## Proteins co-purifying with HA-FLAG-tagged cyclin-F from human SH-SY5Y cells (1 to 173 of 346)

HA-FLAG-tagged cyclin-F was stably expressed in human SH-SY5Y neuroblastoma cells and immunoprecipitated with anti-HA resin, then compared with pull-downs of a tagged control protein, TBC1D7. Cyclin-F is the F-box subunit that selects substrates for an SCF ubiquitin ligase, and its gene carries mutations in some patients with amyotrophic lateral sclerosis.

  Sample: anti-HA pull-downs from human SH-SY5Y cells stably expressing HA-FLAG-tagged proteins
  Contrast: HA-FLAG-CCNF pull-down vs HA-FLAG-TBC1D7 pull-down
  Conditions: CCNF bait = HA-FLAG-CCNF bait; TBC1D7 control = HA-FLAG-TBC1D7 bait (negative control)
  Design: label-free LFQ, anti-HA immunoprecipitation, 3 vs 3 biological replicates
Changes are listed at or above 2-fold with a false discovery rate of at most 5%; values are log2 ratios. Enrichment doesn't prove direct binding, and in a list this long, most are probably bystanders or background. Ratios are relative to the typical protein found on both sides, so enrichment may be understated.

Of 1079 proteins tested, 346 were enriched.

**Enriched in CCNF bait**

| gene | protein | log2 ratio | replicates agreeing |
| --- | --- | --- | --- |
| SPPL2A | Signal peptide peptidase-like 2A | +8.3 | 3/3 |
| CDC6 | Cell division control protein 6 homolog | +7.6 | 3/3 |
| PFKP | ATP-dependent 6-phosphofructokinase, platelet type | +6.6 | 3/3 |
| FKBP8 | Peptidyl-prolyl cis-trans isomerase FKBP8 | +6.4 | 3/3 |
| SORT1 | Sortilin | +6.1 | 3/3 |
| TUBB2B | Tubulin beta-2B chain | +5.9 | 3/3 |
| CNP | 2',3'-cyclic-nucleotide 3'-phosphodiesterase | +5.9 | 3/3 |
| CCNF | Cyclin-F | +5.8 | 3/3 |
| CTSB | Cathepsin B | +5.6 | 3/3 |
| TIMM50 | Mitochondrial import inner membrane translocase subunit TIM50 | +5.4 | 3/3 |
| MMS19 | MMS19 nucleotide excision repair protein homolog | +5.4 | 3/3 |
| NDUFS2 | NADH dehydrogenase [ubiquinone] iron-sulfur protein 2, mitochondrial | +5.3 | 3/3 |
| ACOT9 | Acyl-coenzyme A thioesterase 9, mitochondrial | +5.3 | 3/3 |
| TMEM43 | Transmembrane protein 43 | +5.2 | 3/3 |
| GALK1 | Galactokinase | +5.1 | 3/3 |
| FARSA | Phenylalanine--tRNA ligase alpha subunit | +5.1 | 3/3 |
| TRIP13 | Pachytene checkpoint protein 2 homolog | +5.0 | 3/3 |
| FAR1 | Fatty acyl-CoA reductase 1 | +4.9 | 3/3 |
| USP11 | Ubiquitin carboxyl-terminal hydrolase 11 | +4.8 | 3/3 |
| SDF4 | 45 kDa calcium-binding protein | +4.8 | 3/3 |
| GCN1 | Stalled ribosome sensor GCN1 | +4.8 | 3/3 |
| TELO2 | Telomere length regulation protein TEL2 homolog | +4.7 | 3/3 |
| DNAJC7 | DnaJ homolog subfamily C member 7 | +4.6 | 3/3 |
| IDH3B | Isocitrate dehydrogenase [NAD] subunit beta, mitochondrial | +4.6 | 3/3 |
| XPO1 | Exportin-1 | +4.6 | 3/3 |
| CCDC47 | PAT complex subunit CCDC47 | +4.6 | 3/3 |
| ATAD3A | ATPase family AAA domain-containing protein 3A | +4.5 | 3/3 |
| RCN2 | Reticulocalbin-2 | +4.5 | 3/3 |
| AFG3L2 | Mitochondrial inner membrane m-AAA protease component AFG3L2 | +4.3 | 3/3 |
| TUBB4A | Tubulin beta-4A chain | +4.2 | 3/3 |
| SEC16A | Protein transport protein Sec16A | +4.2 | 3/3 |
| AGK | Acylglycerol kinase, mitochondrial | +4.2 | 3/3 |
| MYO1B | Unconventional myosin-Ib | +4.1 | 3/3 |
| YME1L1 | ATP-dependent zinc metalloprotease YME1L1 | +4.1 | 3/3 |
| SLC25A1 | Tricarboxylate transport protein, mitochondrial | +4.0 | 3/3 |
| HACD3 | Very-long-chain (3R)-3-hydroxyacyl-CoA dehydratase 3 | +4.0 | 3/3 |
| TUBB6 | Tubulin beta-6 chain | +4.0 | 3/3 |
| SKP1 | S-phase kinase-associated protein 1 | +3.9 | 3/3 |
| LPCAT1 | Lysophosphatidylcholine acyltransferase 1 | +3.9 | 3/3 |
| PFKL | ATP-dependent 6-phosphofructokinase, liver type | +3.9 | 3/3 |
| AKAP8L | A-kinase anchor protein 8-like | +3.8 | 3/3 |
| COPG2 | Coatomer subunit gamma-2 | +3.8 | 3/3 |
| MAPK1 | Mitogen-activated protein kinase 1 | +3.8 | 3/3 |
| XPOT | Exportin-T | +3.7 | 3/3 |
| TM9SF3 | Transmembrane 9 superfamily member 3 | +3.7 | 3/3 |
| SERPINH1 | Serpin H1 | +3.7 | 3/3 |
| S100A8 | Protein S100-A8 | +3.7 | 2/2 |
| ILVBL | 2-hydroxyacyl-CoA lyase 2 | +3.7 | 3/3 |
| NDUFA4 | Cytochrome c oxidase subunit NDUFA4 | +3.7 | 3/3 |
| ARL1 | ADP-ribosylation factor-like protein 1 | +3.6 | 3/3 |
| CUL1 | Cullin-1 | +3.6 | 3/3 |
| DNAJA3 | DnaJ homolog subfamily A member 3, mitochondrial | +3.6 | 3/3 |
| TUBB4B | Tubulin beta-4B chain | +3.6 | 3/3 |
| COQ8A | Atypical kinase COQ8A, mitochondrial | +3.6 | 3/3 |
| ALDH1L2 | Mitochondrial 10-formyltetrahydrofolate dehydrogenase | +3.5 | 3/3 |
| PEX19/DCAF8 | Peroxisomal biogenesis factor 19 | +3.5 | 3/3 |
| SCO2 | Protein SCO2 homolog, mitochondrial | +3.4 | 3/3 |
| PPT1 | Palmitoyl-protein thioesterase 1 | +3.4 | 3/3 |
| RAB5C | Ras-related protein Rab-5C | +3.4 | 3/3 |
| RPL38 | Large ribosomal subunit protein eL38 | +3.4 | 3/3 |
| B4DLN1 | Mitochondrial dicarboxylate carrier | +3.4 | 3/3 |
| ALDH3A2 | Aldehyde dehydrogenase family 3 member A2 | +3.4 | 3/3 |
| PTDSS1 | Phosphatidylserine synthase 1 | +3.4 | 3/3 |
| TMEM33 | Transmembrane protein 33 | +3.4 | 3/3 |
| USP9X | Ubiquitin carboxyl-terminal hydrolase 9X | +3.4 | 3/3 |
| FANCI | Fanconi anemia group I protein | +3.4 | 3/3 |
| TIMM23/TIMM23B | Mitochondrial import inner membrane translocase subunit Tim23 | +3.3 | 3/3 |
| PFKM | ATP-dependent 6-phosphofructokinase, muscle type | +3.3 | 3/3 |
| WDR6 | tRNA (34-2'-O)-methyltransferase regulator WDR6 | +3.3 | 3/3 |
| SMC3 | Structural maintenance of chromosomes protein 3 | +3.3 | 3/3 |
| AUP1 | Lipid droplet-regulating VLDL assembly factor AUP1 | +3.3 | 3/3 |
| POLR2B | DNA-directed RNA polymerase II subunit RPB2 | +3.3 | 3/3 |
| DPM1 | Dolichol-phosphate mannosyltransferase subunit 1 | +3.3 | 3/3 |
| CAND1 | Cullin-associated NEDD8-dissociated protein 1 | +3.3 | 3/3 |
| SMC1A | Structural maintenance of chromosomes protein 1A | +3.2 | 3/3 |
| TBL2 | Transducin beta-like protein 2 | +3.2 | 3/3 |
| ALG1 | Chitobiosyldiphosphodolichol beta-mannosyltransferase | +3.2 | 3/3 |
| C1QBP | Complement component 1 Q subcomponent-binding protein, mitochondrial | +3.2 | 3/3 |
| NUP155 | Nuclear pore complex protein Nup155 | +3.2 | 3/3 |
| DNAJA2 | DnaJ homolog subfamily A member 2 | +3.1 | 3/3 |
| GCDH | Glutaryl-CoA dehydrogenase, mitochondrial | +3.1 | 3/3 |
| AASDHPPT | L-aminoadipate-semialdehyde dehydrogenase-phosphopantetheinyl transferase | +3.1 | 3/3 |
| CTPS1 | CTP synthase 1 | +3.1 | 3/3 |
| IRS4 | Insulin receptor substrate 4 | +3.1 | 3/3 |
| TMEM165 | Putative divalent cation/proton antiporter TMEM165 | +3.1 | 3/3 |
| TUBB | Tubulin beta chain | +3.1 | 3/3 |

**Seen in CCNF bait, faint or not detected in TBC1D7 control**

| gene | protein name | replicates detected |
| --- | --- | --- |
| SCAPER | S phase cyclin A-associated protein in the endoplasmic reticulum | 3/3 |
| DNAJC18 | DnaJ homolog subfamily C member 18 | 3/3 |
| TRMT2A | tRNA (uracil-5-)-methyltransferase homolog A | 3/3 |
| CDT1 | DNA replication factor Cdt1 | 3/3 |
| GMNN | Geminin | 3/3 |
| ERBB2 | Receptor tyrosine-protein kinase erbB-2 | 3/3 |
| CDIPT | CDP-diacylglycerol--inositol 3-phosphatidyltransferase | 3/3 |
| SPTLC2 | Serine palmitoyltransferase 2 | 3/3 |
| NUBP2 | Cytosolic Fe-S cluster assembly factor NUBP2 | 3/3 |
| RNGTT | mRNA-capping enzyme | 3/3 |
| DNAJB12 | DnaJ homolog subfamily B member 12 | 3/3 |
| NUP188 | Nucleoporin NUP188 | 3/3 |
| PTPN9 | Tyrosine-protein phosphatase non-receptor type 9 | 3/3 |
| CEPT1 | Choline/ethanolaminephosphotransferase 1 | 3/3 |
| SLC27A4 | Long-chain fatty acid transport protein 4 | 3/3 |
| RNH1 | Ribonuclease inhibitor | 3/3 |
| POM121C | Nuclear envelope pore membrane protein POM 121C | 3/3 |
| EPPK1 | Epiplakin | 3/3 |
| SLC35E1 | Solute carrier family 35 member E1 | 3/3 |
| ATAD3B | ATPase family AAA domain-containing protein 3B | 3/3 |
| UBE3C | Ubiquitin-protein ligase E3C | 3/3 |
| ACADSB | Short/branched chain specific acyl-CoA dehydrogenase, mitochondrial | 3/3 |
| VPS4A | Vacuolar protein sorting-associated protein 4A | 3/3 |
| BAG5 | BAG family molecular chaperone regulator 5 | 3/3 |
| DCAF11 | DDB1- and CUL4-associated factor 11 | 3/3 |
| PKN3 | Serine/threonine-protein kinase N3 | 3/3 |
| STOM | Stomatin | 3/3 |
| KIF24 | Kinesin-like protein KIF24 | 3/3 |
| LRRC1 | Leucine-rich repeat-containing protein 1 | 3/3 |
| PLD2 | Phospholipase D2 | 3/3 |
| GOLPH3 | Golgi phosphoprotein 3 | 3/3 |
| GBF1 | Golgi-specific brefeldin A-resistance guanine nucleotide exchange factor 1 | 3/3 |
| SLC25A19 | Mitochondrial thiamine pyrophosphate carrier | 3/3 |
| CYC1 | Cytochrome c1, heme protein, mitochondrial | 3/3 |
| CAND2 | Cullin-associated NEDD8-dissociated protein 2 | 3/3 |
| DGKE | Diacylglycerol kinase epsilon | 3/3 |
| SIGMAR1 | Sigma non-opioid intracellular receptor 1 | 3/3 |
| CSNK2A2 | Casein kinase II subunit alpha' | 3/3 |
| SFXN2 | Sideroflexin-2 | 3/3 |
| TMEM161A | Transmembrane protein 161A | 3/3 |
| IQSEC1 | IQ motif and SEC7 domain-containing protein 1 | 3/3 |
| SV2A | Synaptic vesicle glycoprotein 2A | 3/3 |
| ANKRD54 | Ankyrin repeat domain-containing protein 54 | 3/3 |
| SURF4 | Surfeit locus protein 4 | 3/3 |
| HAUS5 | HAUS augmin-like complex subunit 5 | 3/3 |
| MAPK14 | Mitogen-activated protein kinase 14 | 3/3 |
| SMPD4 | Sphingomyelin phosphodiesterase 4 | 3/3 |
| ICMT | Protein-S-isoprenylcysteine O-methyltransferase | 3/3 |
| DNAJC16 | DnaJ homolog subfamily C member 16 | 3/3 |
| TBCD | Tubulin-specific chaperone D | 3/3 |
| NDUFS7 | NADH dehydrogenase [ubiquinone] iron-sulfur protein 7, mitochondrial | 3/3 |
| SLC25A21 | Mitochondrial 2-oxodicarboxylate carrier | 3/3 |
| IQGAP2 | Ras GTPase-activating-like protein IQGAP2 | 3/3 |
| ABHD12 | Lysophosphatidylserine lipase ABHD12 | 3/3 |
| TUBB3 | Tubulin beta-3 chain | 3/3 |
| TMEM201 | Transmembrane protein 201 | 3/3 |
| SLC30A7 | Zinc transporter 7 | 3/3 |
| PCID2 | PCI domain-containing protein 2 | 3/3 |
| AURKB | Aurora kinase B | 3/3 |
| MON2 | Protein MON2 homolog | 3/3 |
| MYO9A | Unconventional myosin-IXa | 3/3 |
| XXYLT1 | Xyloside xylosyltransferase 1 | 3/3 |
| SDF2 | Stromal cell-derived factor 2 | 3/3 |
| DPYSL3 | Dihydropyrimidinase-related protein 3 | 3/3 |
| WDTC1 | WD and tetratricopeptide repeats protein 1 | 3/3 |
| GAK | Cyclin-G-associated kinase | 3/3 |
| SLC27A2 | Long-chain fatty acid transport protein 2 | 3/3 |
| MDN1 | Midasin | 3/3 |
| ZNF146 | Zinc finger protein OZF | 3/3 |
| UCK2 | Uridine-cytidine kinase 2 | 3/3 |
| RAF1 | RAF proto-oncogene serine/threonine-protein kinase | 3/3 |
| IDH3G | Isocitrate dehydrogenase [NAD] subunit gamma, mitochondrial | 3/3 |
| RICTOR | Rapamycin-insensitive companion of mTOR | 3/3 |
| MGAT2 | Alpha-1,6-mannosyl-glycoprotein 2-beta-N-acetylglucosaminyltransferase | 3/3 |
| EIF6 | Eukaryotic translation initiation factor 6 | 3/3 |
| CISD1 | CDGSH iron-sulfur domain-containing protein 1 | 3/3 |
| TRABD | TraB domain-containing protein | 3/3 |
| FADS2 | Acyl-CoA 6-desaturase | 3/3 |
| ZNF808/ZNF320/ZNF578/… | Zinc finger protein 808 | 3/3 |
| SLC25A12 | Electrogenic aspartate/glutamate antiporter SLC25A12, mitochondrial | 3/3 |
| CTSZ | Cathepsin Z | 3/3 |
| PPM1F | Protein phosphatase 1F | 3/3 |
| RHOT2 | Mitochondrial Rho GTPase 2 | 3/3 |
| UBIAD1 | UbiA prenyltransferase domain-containing protein 1 | 3/3 |
| NUP85 | Nuclear pore complex protein Nup85 | 3/3 |
| CERS1 | Ceramide synthase 1 | 3/3 |
| TMEM209 | Transmembrane protein 209 | 3/3 |

Cell-cycle proteins known to be regulated by cyclin-F are prominent, notably CDC6, with CDT1 and its partner geminin found only with the bait. Chaperone-related proteins including DNAJC7, DNAJC18, DNAJB12, FKBP8 and STUB1 (CHIP) are also enriched. Many ER and mitochondrial membrane proteins co-purify, which may partly reflect membrane material carried into the pull-down.